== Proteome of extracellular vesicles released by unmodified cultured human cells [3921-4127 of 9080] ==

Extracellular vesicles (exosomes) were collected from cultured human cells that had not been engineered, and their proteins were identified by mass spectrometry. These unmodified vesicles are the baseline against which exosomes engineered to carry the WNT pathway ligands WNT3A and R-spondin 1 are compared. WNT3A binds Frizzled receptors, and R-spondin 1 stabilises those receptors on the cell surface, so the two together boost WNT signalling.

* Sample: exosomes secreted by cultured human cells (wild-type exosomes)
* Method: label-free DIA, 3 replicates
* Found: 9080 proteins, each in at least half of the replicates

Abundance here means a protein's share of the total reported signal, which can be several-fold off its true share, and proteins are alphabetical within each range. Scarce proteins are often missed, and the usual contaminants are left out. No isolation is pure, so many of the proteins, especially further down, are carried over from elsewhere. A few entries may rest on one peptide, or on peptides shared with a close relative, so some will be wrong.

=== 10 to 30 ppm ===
* AAK1 (AP2-associated protein kinase 1): usual location: cell membrane and membrane
* ACBD6 (Acyl-CoA-binding domain-containing protein 6): usual location: cytoplasm and nucleus
* ACTMAP (Actin maturation protease): usual location: cytoplasm
* AGO1 (Protein argonaute-1): usual location: cytoplasm and p-body
* AKAP8 (A-kinase anchor protein 8): usual location: nucleus and nucleolus
* ALDH2 (Aldehyde dehydrogenase, mitochondrial): usual location: mitochondrion
* ALKBH4 (Alpha-ketoglutarate-dependent dioxygenase alkB homolog 4): usual location: cytoplasm and nucleus
* AMMECR1 (Nuclear protein AMMECR1): usual location: nucleus
* AMZ2 (Archaemetzincin-2)
* ANKRD40 (Ankyrin repeat domain-containing protein 40)
* ANKRD50 (Ankyrin repeat domain-containing protein 50): usual location: endosome
* AP3M2 (AP-3 complex subunit mu-2): usual location: Golgi and cytoplasmic vesicle membrane
* AP5B1 (AP-5 complex subunit beta-1)
* AP5S1 (AP-5 complex subunit sigma-1): usual location: cytoplasm and cytosol
* ARFGAP1 (ADP-ribosylation factor GTPase-activating protein 1): usual location: cytoplasm and Golgi
* ARFIP2 (Arfaptin-2): usual location: Golgi
* ARID2 (AT-rich interactive domain-containing protein 2): usual location: nucleus
* ATG12 (Ubiquitin-like protein ATG12): usual location: cytoplasm and preautophagosomal structure membrane
* ATP2A2 (Sarcoplasmic/endoplasmic reticulum calcium ATPase 2): usual location: endoplasmic reticulum and sarcoplasmic reticulum membrane
* ATP7B (Copper-transporting ATPase 2): usual location: Golgi and late endosome
* ATPAF1 (ATP synthase mitochondrial F1 complex assembly factor 1): usual location: mitochondrion
* BCAP31 (B-cell receptor-associated protein 31): usual location: endoplasmic reticulum
* BICD2 (Protein bicaudal D homolog 2): usual location: Golgi and cytoplasm
* BMP7 (Bone morphogenetic protein 7): usual location: secreted
* BTG3 (Protein BTG3)
* C8orf33 (UPF0488 protein C8orf33)
* CA8 (Carbonic anhydrase-related protein)
* CACHD1 (VWFA and cache domain-containing protein 1): usual location: membrane
* CAPRIN1 (Caprin-1): usual location: cytoplasm and cytoplasmic ribonucleoprotein granule
* CCDC171 (Coiled-coil domain-containing protein 171)
* CCP110 (Centriolar coiled-coil protein of 110 kDa): usual location: cytoplasm and cytoskeleton
* CCS (Copper chaperone for superoxide dismutase): usual location: cytoplasm
* CHAF1A (Chromatin assembly factor 1 subunit A): usual location: nucleus
* CHD1 (Chromodomain-helicase-DNA-binding protein 1): usual location: nucleus and cytoplasm
* CHP1 (Calcineurin B homologous protein 1): usual location: nucleus and cytoplasm
* CHRAC1 (Chromatin accessibility complex protein 1): usual location: nucleus
* CHRD (Chordin): usual location: secreted
* CHST15 (Carbohydrate sulfotransferase 15): usual location: Golgi
* CHST4 (Carbohydrate sulfotransferase 4): usual location: Golgi
* CHST7 (Carbohydrate sulfotransferase 7): usual location: Golgi
* CKAP2 (Cytoskeleton-associated protein 2): usual location: cytoplasm and cytoskeleton
* CLASP1 (CLIP-associating protein 1): usual location: cytoplasm and cytoskeleton
* CNBP (CCHC-type zinc finger nucleic acid binding protein): usual location: nucleus and cytoplasm
* COMMD1 (COMM domain-containing protein 1): usual location: nucleus and cytoplasm
* CRLF3 (Cytokine receptor-like factor 3): usual location: cytoplasm
* CYB5R4 (Cytochrome b5 reductase 4): usual location: endoplasmic reticulum
* CYLD (Ubiquitin carboxyl-terminal hydrolase CYLD): usual location: cytoplasm and perinuclear region
* DCPS (m7GpppX diphosphatase): usual location: cytoplasm and nucleus
* DCUN1D1 (DCN1-like protein 1): usual location: nucleus and cytoplasm
* DDA1 (DET1- and DDB1-associated protein 1)
* DENND11 (DENN domain-containing protein 11)
* DESI2 (Deubiquitinase DESI2): usual location: cytoplasm
* DGKA (Diacylglycerol kinase alpha): usual location: cytoplasm and cytosol
* DNAJC9 (DnaJ homolog subfamily C member 9): usual location: nucleus and cytoplasm
* DNPH1 (5-hydroxymethyl-dUMP N-hydrolase): usual location: cytoplasm and nucleus
* DPP8 (Dipeptidyl peptidase 8): usual location: cytoplasm
* DPY30 (Protein dpy-30 homolog): usual location: nucleus and Golgi
* DSCC1 (Sister chromatid cohesion protein DCC1): usual location: nucleus
* DTD1 (D-aminoacyl-tRNA deacylase 1): usual location: nucleus and cytoplasm
* DTNA (Dystrobrevin alpha): usual location: cytoplasm and synapse
* EEF2KMT (Protein-lysine N-methyltransferase EEF2KMT): usual location: cytoplasm
* EIF1AD (Probable RNA-binding protein EIF1AD): usual location: nucleus
* FAM120C (Constitutive coactivator of PPAR-gamma-like protein 2)
* FBXL20 (F-box/LRR-repeat protein 20): usual location: cytoplasm
* FBXO17 (F-box only protein 17)
* FBXW9 (F-box/WD repeat-containing protein 9)
* FOXK2 (Forkhead box protein K2): usual location: nucleus and cytoplasm
* FUZ (Protein fuzzy homolog): usual location: cytoplasm and cytoskeleton
* GABARAPL2 (Gamma-aminobutyric acid receptor-associated protein-like 2): usual location: cytoplasmic vesicle and autophagosome
* GARRE1 (Granule associated Rac and RHOG effector protein 1): usual location: cytoplasm and p-body
* GDPGP1 (GDP-D-glucose phosphorylase 1): usual location: cytoplasm
* GGH (Gamma-glutamyl hydrolase): usual location: secreted and extracellular space
* GH1 (Somatotropin): usual location: secreted
* GLCCI1 (Glucocorticoid-induced transcript 1 protein)
* GMEB2 (Glucocorticoid modulatory element-binding protein 2): usual location: nucleus and cytoplasm
* GNAZ (Guanine nucleotide-binding protein G(z) subunit alpha): usual location: membrane
* GSDME (Gasdermin-E): usual location: cell membrane and cytoplasm
* HIKESHI (Protein Hikeshi): usual location: cytoplasm and cytosol
* HMCES (Abasic site processing protein HMCES): usual location: chromosome
* HS2ST1 (Heparan sulfate 2-O-sulfotransferase 1): usual location: Golgi
* IL10RB (Interleukin-10 receptor subunit beta): usual location: membrane
* IL18R1 (Interleukin-18 receptor 1): usual location: membrane
* IMPA2 (Inositol monophosphatase 2): usual location: cytoplasm
* IMPACT (Protein IMPACT): usual location: cytoplasm
* INTS14 (Integrator complex subunit 14): usual location: nucleus
* INTS2 (Integrator complex subunit 2): usual location: nucleus and cytoplasm
* INTS4 (Integrator complex subunit 4): usual location: nucleus and cytoplasm
* KBTBD6 (Kelch repeat and BTB domain-containing protein 6): usual location: cytoplasm and nucleus
* KCTD5 (BTB/POZ domain-containing protein KCTD5): usual location: cytoplasm and cytosol
* KDM6A (Lysine-specific demethylase 6A): usual location: nucleus
* KIF14 (Kinesin-like protein KIF14): usual location: nucleus and cytoplasm
* KIF7 (Kinesin-like protein KIF7): usual location: cell projection and cilium
* KLHL26 (Kelch-like protein 26)
* KRIT1 (Krev interaction trapped protein 1): usual location: cytoplasm and cytoskeleton
* KRT18 (Keratin, type I cytoskeletal 18): usual location: nucleus and cytoplasm
* KTI12 (Protein KTI12 homolog)
* LANCL2 (LanC-like protein 2): usual location: nucleus and cytoplasm
* LARP4 (La-related protein 4): usual location: cytoplasm and stress granule
* LPL (Lipoprotein lipase): usual location: cell membrane and secreted
* LRRC8A (Volume-regulated anion channel subunit LRRC8A): usual location: cell membrane and lysosome
* LTBP3 (Latent-transforming growth factor beta-binding protein 3): usual location: secreted and extracellular space
* LYAR (Cell growth-regulating nucleolar protein): usual location: nucleus and nucleolus
* MACROH2A2 (Core histone macro-H2A.2): usual location: nucleus and chromosome
* MAD1L1 (Mitotic spindle assembly checkpoint protein MAD1): usual location: nucleus and chromosome
* MAP2K7 (Dual specificity mitogen-activated protein kinase kinase 7): usual location: nucleus and cytoplasm
* MAP3K1 (Mitogen-activated protein kinase kinase kinase 1)
* MAPK9 (Mitogen-activated protein kinase 9): usual location: cytoplasm and nucleus
* MARK3 (MAP/microtubule affinity-regulating kinase 3): usual location: cell membrane and cell projection
* MASTL (Serine/threonine-protein kinase greatwall): usual location: cytoplasm and cytoskeleton
* MAVS (Mitochondrial antiviral-signaling protein): usual location: mitochondrion and peroxisome
* MBIP (MAP3K12-binding inhibitory protein 1): usual location: nucleus and cytoplasm
* MED10 (Mediator of RNA polymerase II transcription subunit 10): usual location: nucleus
* MED4 (Mediator of RNA polymerase II transcription subunit 4): usual location: nucleus
* MEGF10 (Multiple epidermal growth factor-like domains protein 10): usual location: cell membrane and cell projection
* METRN (Meteorin): usual location: secreted
* MMP15 (Matrix metalloproteinase-15): usual location: membrane
* MPZL2 (Myelin protein zero-like protein 2): usual location: membrane
* MRPS17 (Small ribosomal subunit protein uS17m): usual location: mitochondrion
* MTARC1/MTARC2 (Mitochondrial amidoxime-reducing component 1): usual location: mitochondrion and membrane
* NAALAD2 (N-acetylated-alpha-linked acidic dipeptidase 2): usual location: cell membrane
* NAB2 (NGFI-A-binding protein 2): usual location: nucleus
* NCOA5 (Nuclear receptor coactivator 5): usual location: nucleus
* NCOR2 (Nuclear receptor corepressor 2): usual location: nucleus
* NDUFS8 (NADH dehydrogenase [ubiquinone] iron-sulfur protein 8, mitochondrial): usual location: mitochondrion
* NOC4L (Nucleolar complex protein 4 homolog): usual location: nucleus and nucleolus
* NR3C1 (Glucocorticoid receptor): usual location: cytoplasm and nucleus
* NSUN5 (28S rRNA (cytosine-C(5))-methyltransferase): usual location: nucleus and nucleolus
* NUF2 (Kinetochore protein Nuf2): usual location: nucleus and chromosome
* NUP153 (Nuclear pore complex protein Nup153): usual location: nucleus and nuclear pore complex
* NUP42 (Nucleoporin NUP42): usual location: nucleus and nuclear pore complex
* ORC4 (Origin recognition complex subunit 4): usual location: nucleus
* OSBP2 (Oxysterol-binding protein 2): usual location: membrane and cytoplasmic vesicle
* PAG1 (Phosphoprotein associated with glycosphingolipid-enriched microdomains 1): usual location: cell membrane
* PALM3 (Paralemmin-3): usual location: cytoplasm and cell membrane
* PARD3 (Partitioning defective 3 homolog): usual location: cytoplasm and endomembrane system
* PARP9 (Protein mono-ADP-ribosyltransferase PARP9): usual location: cytoplasm and cytosol
* PDE8A (High affinity cAMP-specific and IBMX-insensitive 3',5'-cyclic phosphodiesterase 8A)
* PELI2 (E3 ubiquitin-protein ligase pellino homolog 2)
* PI4K2B (Phosphatidylinositol 4-kinase type 2-beta): usual location: cytoplasm and cytosol
* PIN1 (Peptidyl-prolyl cis-trans isomerase NIMA-interacting 1): usual location: nucleus and cytoplasm
* PKN3 (Serine/threonine-protein kinase N3): usual location: nucleus and cytoplasm
* PLEKHA5 (Pleckstrin homology domain-containing family A member 5): usual location: cytoplasm
* POLD3 (DNA polymerase delta subunit 3): usual location: cytoplasm and nucleus
* PPCS (Phosphopantothenate--cysteine ligase)
* PPIG (Peptidyl-prolyl cis-trans isomerase G): usual location: nucleus
* PPIL4 (Peptidyl-prolyl cis-trans isomerase-like 4): usual location: nucleus
* PRNP (Major prion protein): usual location: cell membrane and Golgi
* PROCR (Endothelial protein C receptor): usual location: membrane
* PRSS12 (Neurotrypsin): usual location: secreted
* RAB34 (Ras-related protein Rab-34): usual location: cytoplasm and Golgi
* RABEP2 (Rab GTPase-binding effector protein 2): usual location: cytoplasm and early endosome
* RALGAPA2 (Ral GTPase-activating protein subunit alpha-2): usual location: cytoplasm
* RBM8A (RNA-binding protein 8A): usual location: nucleus and cytoplasm
* RETREG2 (Reticulophagy regulator 2): usual location: endoplasmic reticulum
* RTN1 (Reticulon-1): usual location: endoplasmic reticulum and Golgi
* RUSC1 (AP-4 complex accessory subunit RUSC1): usual location: cytoplasm and nucleus
* RXRB (Retinoic acid receptor RXR-beta): usual location: nucleus and cytoplasm
* SDHB (Succinate dehydrogenase [ubiquinone] iron-sulfur subunit, mitochondrial): usual location: mitochondrion
* SH3BP4 (SH3 domain-binding protein 4): usual location: membrane and clathrin-coated pit
* SH3PXD2A (SH3 and PX domain-containing protein 2A): usual location: cytoplasm and cell projection
* SHTN1 (Shootin-1): usual location: perikaryon and cell projection
* SKA3 (Spindle and kinetochore-associated protein 3): usual location: cytoplasm and cytoskeleton
* SLC43A2 (Large neutral amino acids transporter small subunit 4): usual location: cell membrane and basolateral cell membrane
* SLIRP (SRA stem-loop-interacting RNA-binding protein, mitochondrial): usual location: mitochondrion and nucleus
* SNAP29 (Synaptosomal-associated protein 29): usual location: cytoplasm and Golgi
* SNRPC (U1 small nuclear ribonucleoprotein C): usual location: nucleus
* SNTA1 (Alpha-1-syntrophin): usual location: cell membrane and sarcolemma
* SPAST (Spastin): usual location: membrane and endoplasmic reticulum
* STAU2 (Double-stranded RNA-binding protein Staufen homolog 2): usual location: cytoplasm and nucleus
* STEEP1 (STING ER exit protein): usual location: cytoplasm and endoplasmic reticulum
* SULF1 (Extracellular sulfatase Sulf-1): usual location: endoplasmic reticulum and Golgi
* SYDE1 (Rho GTPase-activating protein SYDE1)
* TADA1 (Transcriptional adapter 1): usual location: nucleus
* TAF2 (Transcription initiation factor TFIID subunit 2): usual location: nucleus
* TANC1 (Protein TANC1): usual location: postsynaptic density
* TANC2 (Protein TANC2): usual location: cell projection and dendritic spine
* TDP1 (Tyrosyl-DNA phosphodiesterase 1): usual location: nucleus and cytoplasm
* TECPR1 (Tectonin beta-propeller repeat-containing protein 1): usual location: cytoplasmic vesicle and autophagosome membrane
* THEM6 (Protein THEM6): usual location: secreted
* TIMM50 (Mitochondrial import inner membrane translocase subunit TIM50): usual location: mitochondrion and nucleus
* TMEM115 (Transmembrane protein 115): usual location: Golgi
* TMEM9 (Proton-transporting V-type ATPase complex assembly regulator TMEM9): usual location: lysosome and late endosome membrane
* TMSB10 (Thymosin beta-10): usual location: cytoplasm and cytoskeleton
* TNIP1 (TNFAIP3-interacting protein 1): usual location: cytoplasm and nucleus
* TOP2A (DNA topoisomerase 2-alpha): usual location: cytoplasm and nucleus
* TPRKB (EKC/KEOPS complex subunit TPRKB): usual location: cytoplasm and cytosol
* TRAPPC10 (Trafficking protein particle complex subunit 10): usual location: Golgi
* TRAPPC5 (Trafficking protein particle complex subunit 5): usual location: Golgi and endoplasmic reticulum
* TRIM21 (E3 ubiquitin-protein ligase TRIM21): usual location: cytoplasm and cytoplasmic vesicle
* TRNAU1AP (tRNA selenocysteine 1-associated protein 1): usual location: nucleus and cytoplasm
* TSPAN33 (Tetraspanin-33): usual location: cell membrane and cell junction
* TUT7 (Terminal uridylyltransferase 7): usual location: cytoplasm
* TYW5 (tRNA wybutosine-synthesizing protein 5)
* UBAP1 (Ubiquitin-associated protein 1): usual location: cytoplasm and cytosol
* USP22 (Ubiquitin carboxyl-terminal hydrolase 22): usual location: nucleus and cytoplasm
* USP40 (Ubiquitin carboxyl-terminal hydrolase 40)
* UTP4 (U3 small nucleolar RNA-associated protein 4 homolog): usual location: nucleus and nucleolus
* VDAC2 (Non-selective voltage-gated ion channel VDAC2): usual location: mitochondrion and membrane
* VIPAS39 (Spermatogenesis-defective protein 39 homolog): usual location: cytoplasm and cytoplasmic vesicle
* VPS26B (Vacuolar protein sorting-associated protein 26B): usual location: cytoplasm and membrane
* VPS41 (Vacuolar protein sorting-associated protein 41 homolog): usual location: endosome membrane and late endosome membrane
* WDR7 (WD repeat-containing protein 7)
* WDR74 (WD repeat-containing protein 74): usual location: nucleus and nucleolus
* ZC3H7A (Zinc finger CCCH domain-containing protein 7A): usual location: nucleus
* ZNF138 (Zinc finger protein 138): usual location: nucleus
* ZNF703 (Zinc finger protein 703): usual location: nucleus and cytoplasm
* ZNF8 (Zinc finger protein 8): usual location: nucleus